# Glycogen debranching enzyme (A0A8D0I734), Sus scrofa

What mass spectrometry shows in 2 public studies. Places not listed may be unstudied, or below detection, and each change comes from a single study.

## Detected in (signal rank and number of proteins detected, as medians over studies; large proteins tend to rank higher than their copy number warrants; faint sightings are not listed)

- vocal fold	rank 110 of 1600 (1 study)
- heart	rank 100 of 1400 (1 study)
- small intestine submucosa	rank 780 of 1300 (1 study)